## Proteins in salivary extracellular vesicles from healthy household contacts of COVID-19 patients (human) [1-190 of 1144]

Unstimulated saliva was collected from people who shared a home with a confirmed COVID-19 case but tested negative by RT-qPCR. The samples were pooled, and extracellular vesicles were isolated by differential ultracentrifugation before label-free LC-MS/MS. Saliva carries secretions from the major and minor salivary glands, shed oral epithelial cells, leukocytes and plasma-derived proteins.

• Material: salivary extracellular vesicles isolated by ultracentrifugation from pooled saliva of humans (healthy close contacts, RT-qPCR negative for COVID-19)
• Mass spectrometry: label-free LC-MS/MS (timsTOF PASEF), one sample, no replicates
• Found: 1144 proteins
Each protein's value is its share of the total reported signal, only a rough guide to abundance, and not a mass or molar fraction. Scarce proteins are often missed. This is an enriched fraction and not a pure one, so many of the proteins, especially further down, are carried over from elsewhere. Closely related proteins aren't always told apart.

| Gene name | Protein | Share (%) | Annotated in |
| --- | --- | --- | --- |
| MUC5B | Mucin-5B | 13 | secreted |
| PIGR | Polymeric immunoglobulin receptor | 4.2 | cell membrane and secreted |
| DMBT1 | Scavenger receptor cysteine-rich domain-containing protein DMBT1 | 3.7 | secreted |
| LTF | Lactotransferrin | 3.7 | secreted and cytoplasmic granule |
| ALB | Albumin | 3.1 | secreted |
| IGKC | Immunoglobulin kappa constant | 2.5 | secreted and cell membrane |
| IGHA1 | Immunoglobulin heavy constant alpha 1 | 2.4 | secreted and cell membrane |
| AMY1C | Alpha-amylase 1C | 1.8 | secreted |
| IGHM | Immunoglobulin heavy constant mu | 1.8 | secreted and cell membrane |
| HBA1 | Hemoglobin subunit alpha | 1.6 |  |
| MPO | Myeloperoxidase | 1.6 | lysosome |
| MYH9 | Myosin-9 | 1.4 | cytoplasm and cytoskeleton |
| FGG | Fibrinogen gamma chain | 1.4 | secreted |
| JCHAIN | Immunoglobulin J chain | 1.3 | secreted |
| FGB | Fibrinogen beta chain | 1.3 | secreted |
| ANXA1 | Annexin A1 | 1.2 | nucleus and cytoplasm |
| C3 | Complement C3 | 1 | secreted and cell surface |
| IGHA2 | Immunoglobulin heavy constant alpha 2 | 1 | secreted and cell membrane |
| LYZ | Lysozyme C | 1 | secreted |
| HBB | Hemoglobin subunit beta | 0.87 |  |
| FGA | Fibrinogen alpha chain | 0.79 | secreted |
| H4C1 | Histone H4 | 0.79 | nucleus and chromosome |
| ITGB2 | Integrin beta-2 | 0.78 | cell membrane and membrane raft |
| S100A8 | Protein S100-A8 | 0.75 | secreted and cytoplasm |
| FCGBP | IgGFc-binding protein | 0.74 | secreted |
| KRT4 | Keratin, type II cytoskeletal 4 | 0.69 |  |
| S100A9 | Protein S100-A9 | 0.62 | secreted and cytoplasm |
| CTSG | Cathepsin G | 0.62 | cell membrane and cytoplasmic granule |
| BPIFB1 | BPI fold-containing family B member 1 | 0.61 | secreted |
| KRT13 | Keratin, type I cytoskeletal 13 | 0.6 |  |
| A2M | Alpha-2-macroglobulin | 0.59 | secreted |
| ZG16B | Pancreatic adenocarcinoma up-regulated factor | 0.59 | secreted and cytoplasm |
| PIP | Prolactin-inducible protein | 0.55 | secreted |
| CD59 | CD59 glycoprotein | 0.54 | cell membrane and secreted |
| TGM3 | Protein-glutamine gamma-glutamyltransferase E | 0.53 | cytoplasm |
| SLPI | Antileukoproteinase | 0.52 | secreted |
| HP | Haptoglobin | 0.49 | secreted |
| TKT | Transketolase | 0.48 |  |
| CAMP | Cathelicidin antimicrobial peptide | 0.45 | secreted and vesicle |
| LGALS3BP | Galectin-3-binding protein | 0.44 | secreted and extracellular space |
| PFN1 | Profilin-1 | 0.44 | cytoplasm and cytoskeleton |
| PKM | Pyruvate kinase PKM | 0.43 | cytoplasm and nucleus |
| GAPDH | Glyceraldehyde-3-phosphate dehydrogenase | 0.42 | cytoplasm and cytosol |
| ALDOA | Fructose-bisphosphate aldolase A | 0.42 | cytoplasm and myofibril |
| ELANE | Neutrophil elastase | 0.41 | cytoplasmic vesicle and phagosome |
| PROM1 | Prominin-1 | 0.41 | apical cell membrane and cell projection |
| A2ML1 | Alpha-2-macroglobulin-like protein 1 | 0.4 | secreted |
| CA6 | Carbonic anhydrase 6 | 0.4 | secreted |
| GSN | Gelsolin | 0.39 | cytoplasm and cytoskeleton |
| APOB | Apolipoprotein B-100 | 0.39 | cytoplasm and secreted |
| PDCD6IP | Programmed cell death 6-interacting protein | 0.39 | cytoplasm and cytosol |
| DPP4 | Dipeptidyl peptidase 4 | 0.39 | secreted and cell membrane |
| FLNA | Filamin-A | 0.38 | cytoplasm and cell cortex |
| EZR | Ezrin | 0.36 | apical cell membrane and cell projection |
| ENO1 | Alpha-enolase | 0.36 | cytoplasm and cell membrane |
| ITGAM | Integrin alpha-M | 0.36 | cell membrane and membrane raft |
| LCP1 | Plastin-2 | 0.34 | cytoplasm and cytoskeleton |
| ANXA3 | Annexin A3 | 0.34 |  |
| CD9 | CD9 antigen | 0.32 | cell membrane and membrane |
| ANXA2 | Annexin A2 | 0.32 | secreted and extracellular space |
| STOM | Stomatin | 0.31 | cell membrane and cytoplasm |
| ACTB | Actin, cytoplasmic 1 | 0.31 | cytoplasm and cytoskeleton |
| PGD | 6-phosphogluconate dehydrogenase, decarboxylating | 0.3 | cytoplasm |
| SERPINB1 | Leukocyte elastase inhibitor | 0.29 | secreted and cytoplasm |
| RETN | Resistin | 0.29 | secreted |
| GPI | Glucose-6-phosphate isomerase | 0.29 | cytoplasm and secreted |
| ANXA6 | Annexin A6 | 0.28 | cytoplasm and melanosome |
| CORO1A | Coronin-1A | 0.27 | cytoplasm and cytoskeleton |
| KRT2 | Keratin, type II cytoskeletal 2 epidermal | 0.25 | cytoplasm |
| IGHG1 | Immunoglobulin heavy constant gamma 1 | 0.24 | secreted and cell membrane |
| YWHAZ | 14-3-3 protein zeta/delta | 0.24 | cytoplasm and melanosome |
| MSN | Moesin | 0.23 | cell membrane and cytoplasm |
| LDHA | L-lactate dehydrogenase A chain | 0.22 | cytoplasm |
| IGLC3 | Immunoglobulin lambda constant 3 | 0.22 | secreted and cell membrane |
| OLFM4 | Olfactomedin-4 | 0.21 | secreted and extracellular space |
| CSTB | Cystatin-B | 0.21 | cytoplasm and nucleus |
| LPO | Lactoperoxidase | 0.21 | secreted and cytoplasm |
| AZU1 | Azurocidin | 0.2 | cytoplasmic granule membrane |
| MNDA | Myeloid cell nuclear differentiation antigen | 0.19 | nucleus and cytoplasm |
| TF | Serotransferrin | 0.19 | secreted |
| PTPRC | Receptor-type tyrosine-protein phosphatase C | 0.19 | cell membrane and membrane raft |
| IGLL5 | Immunoglobulin lambda-like polypeptide 5 | 0.19 | secreted |
| HSPA8 | Heat shock cognate 71 kDa protein | 0.18 | cytoplasm and melanosome |
| PGAM1 | Phosphoglycerate mutase 1 | 0.18 |  |
| BPIFB2 | BPI fold-containing family B member 2 | 0.18 | secreted |
| MYL6 | Myosin light polypeptide 6 | 0.18 |  |
| CRNN | Cornulin | 0.18 | cytoplasm |
| FN1 | Fibronectin | 0.18 | secreted and extracellular space |
| BASP1 | Brain acid soluble protein 1 | 0.18 | cell membrane and cell projection |
| SDCBP | Syntenin-1 | 0.17 | cell junction and focal adhesion |
| CYBB | NADPH oxidase 2 | 0.17 | cell membrane |
| RHOA | Transforming protein RhoA | 0.16 | cell membrane and cytoplasm |
| TXN | Thioredoxin | 0.16 | nucleus and cytoplasm |
| TFF3 | Trefoil factor 3 | 0.16 | secreted and extracellular space |
| ANPEP | Aminopeptidase N | 0.16 | cell membrane |
| CAP1 | Adenylyl cyclase-associated protein 1 | 0.15 | cell membrane |
| FABP5 | Fatty acid-binding protein 5 | 0.15 | cytoplasm and nucleus |
| HSPA1A | Heat shock 70 kDa protein 1A | 0.15 | cytoplasm and nucleus |
| ACTG1 | Actin, cytoplasmic 2 | 0.14 | cytoplasm and cytoskeleton |
| PYGL | Glycogen phosphorylase, liver form | 0.14 | cytoplasm and cytosol |
| ACTN1 | Alpha-actinin-1 | 0.14 | cytoplasm and cytoskeleton |
| GSTP1 | Glutathione S-transferase P | 0.14 | cytoplasm and mitochondrion |
| CAT | Catalase | 0.14 | peroxisome |
| SFN | 14-3-3 protein sigma | 0.14 | cytoplasm and nucleus |
| PPIA | Peptidyl-prolyl cis-trans isomerase A | 0.14 | cytoplasm and secreted |
| IGLC7 | Immunoglobulin lambda constant 7 | 0.14 | secreted and cell membrane |
| S100A6 | Protein S100-A6 | 0.13 | nucleus and cytoplasm |
| PGK1 | Phosphoglycerate kinase 1 | 0.13 | cytoplasm and cytosol |
| MMP9 | Matrix metalloproteinase-9 | 0.13 | secreted and extracellular space |
| ACTN4 | Alpha-actinin-4 | 0.13 | nucleus and cytoplasm |
| CFL1 | Cofilin-1 | 0.13 | nucleus and cytoplasm |
| KRT5 | Keratin, type II cytoskeletal 5 | 0.13 | cytoplasm |
| DSG1 | Desmoglein-1 | 0.13 | cell membrane and cell junction |
| IGHG2 | Immunoglobulin heavy constant gamma 2 | 0.13 | secreted and cell membrane |
| LY6D | Lymphocyte antigen 6D | 0.13 | cell membrane |
| S100A11 | Protein S100-A11 | 0.13 | cytoplasm and nucleus |
| BPI | Bactericidal permeability-increasing protein | 0.12 | secreted and cytoplasmic granule membrane |
| IGKV3-20 | Immunoglobulin kappa variable 3-20 | 0.12 | secreted and cell membrane |
| IGKV3D-11 | Immunoglobulin kappa variable 3D-11 | 0.12 | secreted and cell membrane |
| UBA52 | Ubiquitin-ribosomal protein eL40 fusion protein | 0.12 | cytoplasm and nucleus |
| SPRR3 | Small proline-rich protein 3 | 0.12 | cytoplasm |
| CLIC1 | Chloride intracellular channel protein 1 | 0.12 | nucleus and cytoplasm |
| MUC7 | Mucin-7 | 0.12 | secreted |
| GNAI2 | Guanine nucleotide-binding protein G(i) subunit alpha-2 | 0.11 | cytoplasm and cytoskeleton |
| PRDX1 | Peroxiredoxin-1 | 0.11 | cytoplasm and melanosome |
| EEF1A1 | Elongation factor 1-alpha 1 | 0.11 | cytoplasm and nucleus |
| NHERF1 | Na(+)/H(+) exchange regulatory cofactor NHE-RF1 | 0.11 | cytoplasm and apical cell membrane |
| IQGAP1 | Ras GTPase-activating-like protein IQGAP1 | 0.11 | cell membrane and nucleus |
| ANXA11 | Annexin A11 | 0.11 | cytoplasm and melanosome |
| TMPRSS11B | Transmembrane protease serine 11B | 0.11 | cell membrane |
| HMGB2 | High mobility group protein B2 | 0.11 | nucleus and chromosome |
| H1-5 | Histone H1.5 | 0.1 | nucleus and chromosome |
| ACTBL2 | Beta-actin-like protein 2 | 0.1 | cytoplasm and cytoskeleton |
| TLN1 | Talin-1 | 0.1 | cell projection and ruffle membrane |
| TPI1 | Triosephosphate isomerase | 0.1 | cytoplasm |
| IGHV6-1 | Immunoglobulin heavy variable 6-1 | 0.1 | secreted and cell membrane |
| CEACAM8 | Cell adhesion molecule CEACAM8 | 0.1 | cell membrane and cell surface |
| LYN | Tyrosine-protein kinase Lyn | 0.1 | cell membrane and nucleus |
| CP | Ceruloplasmin | 0.099 | secreted |
| LGALS3 | Galectin-3 | 0.098 | cytoplasm and nucleus |
| LTA4H | Leukotriene A-4 hydrolase | 0.098 | cytoplasm |
| PRTN3 | Myeloblastin | 0.097 | cytoplasmic granule and secreted |
| DSG3 | Desmoglein-3 | 0.095 | cell membrane and cell junction |
| SERPINA1 | Alpha-1-antitrypsin | 0.094 | secreted and endoplasmic reticulum |
| IGHG4 | Immunoglobulin heavy constant gamma 4 | 0.093 | secreted and cell membrane |
| PPIB | Peptidyl-prolyl cis-trans isomerase B | 0.092 | virion and endoplasmic reticulum |
| MUC1 | Mucin-1 | 0.091 | apical cell membrane and secreted |
| GCA | Grancalcin | 0.091 | cytoplasm and cytoplasmic granule membrane |
| VCL | Vinculin | 0.089 | cell membrane and cell junction |
| P4HB | Protein disulfide-isomerase | 0.088 | endoplasmic reticulum and melanosome |
| TACSTD2 | Tumor-associated calcium signal transducer 2 | 0.087 | membrane |
| EEF2 | Elongation factor 2 | 0.086 | cytoplasm and nucleus |
| CD55 | Complement decay-accelerating factor | 0.086 | cell membrane and secreted |
| LEG1 | Protein LEG1 homolog | 0.085 | secreted |
| ACTR3 | Actin-related protein 3 | 0.084 | cytoplasm and cytoskeleton |
| ACTR2 | Actin-related protein 2 | 0.084 | cytoplasm and cytoskeleton |
| RAC2 | Ras-related C3 botulinum toxin substrate 2 | 0.083 | cytoplasm |
| AZGP1 | Zinc-alpha-2-glycoprotein | 0.083 | secreted |
| G6PD | Glucose-6-phosphate 1-dehydrogenase | 0.082 | cytoplasm and cytosol |
| ALDH3B1 | Aldehyde dehydrogenase family 3 member B1 | 0.082 | cell membrane |
| LCN1 | Lipocalin-1 | 0.082 | secreted |
| ECM1 | Extracellular matrix protein 1 | 0.081 | secreted and extracellular space |
| IGHV3-30 | Immunoglobulin heavy variable 3-30 | 0.08 | secreted and cell membrane |
| CLTC | Clathrin heavy chain 1 | 0.079 | cytoplasmic vesicle membrane and membrane |
| KRT222 | Keratin-like protein KRT222 | 0.079 |  |
| CD177 | CD177 antigen | 0.077 | cell membrane and membrane raft |
| FBN1 | Fibrillin-1 | 0.076 | secreted and extracellular space |
| HBG2 | Hemoglobin subunit gamma-2 | 0.075 |  |
| TALDO1 | Transaldolase | 0.074 | nucleus and cytoplasm |
| S100A16 | Protein S100-A16 | 0.074 | nucleus and nucleolus |
| CFB | Complement factor B | 0.073 | secreted and cell surface |
| CDC42 | Cell division control protein 42 homolog | 0.072 | cell membrane and cytoplasm |
| H2BC12 | Histone H2B type 1-K | 0.072 | nucleus and chromosome |
| ARPC1B | Actin-related protein 2/3 complex subunit 1B | 0.07 | cytoplasm and cytoskeleton |
| MUC5AC | Mucin-5AC | 0.069 | secreted |
| IGLV3-19 | Immunoglobulin lambda variable 3-19 | 0.067 | secreted and cell membrane |
| KRT8 | Keratin, type II cytoskeletal 8 | 0.066 | cytoplasm and nucleus |
| IGHV3-72 | Immunoglobulin heavy variable 3-72 | 0.066 | secreted and cell membrane |
| AQP5 | Aquaporin-5 | 0.066 | apical cell membrane and cell membrane |
| BPIFA2 | BPI fold-containing family A member 2 | 0.065 | secreted |
| IGHG3 | Immunoglobulin heavy constant gamma 3 | 0.065 | secreted and cell membrane |
| CPNE3 | Copine-3 | 0.064 | nucleus and cytoplasm |
| PADI3 | Protein-arginine deiminase type-3 | 0.064 | cytoplasm |
| GNG5 | Guanine nucleotide-binding protein G(I)/G(S)/G(O) subunit gamma-5 | 0.064 | cell membrane |
| SERPINB3 | Serpin B3 | 0.064 | cytoplasm |
| COL6A2 | Collagen alpha-2(VI) chain | 0.063 | secreted and extracellular space |
| CLU | Clusterin | 0.063 | secreted and cytoplasm |
| WDR1 | WD repeat-containing protein 1 | 0.062 | cytoplasm and cytoskeleton |
| S100A14 | Protein S100-A14 | 0.061 | cytoplasm |
| CAPZB | F-actin-capping protein subunit beta | 0.061 | cytoplasm and cytoskeleton |

Gel-forming mucin MUC5B leads the list, followed by components of secretory immunoglobulin A (PIGR, IGHA1, JCHAIN, IGKC) and the salivary antimicrobial proteins DMBT1 and lactotransferrin, as expected for oral fluid. Neutrophil granule proteins (myeloperoxidase, cathepsin G, neutrophil elastase, S100A8/A9), plasma proteins (albumin, fibrinogen chains) and red-cell hemoglobin also rank high. An ultracentrifugation pellet co-sediments protein aggregates and cell fragments, so not every protein listed is necessarily vesicle cargo. Values are each protein's share of the summed intensity, not absolute amounts, and the replicates are duplicate runs of a single pooled sample, so they do not capture variation between individuals.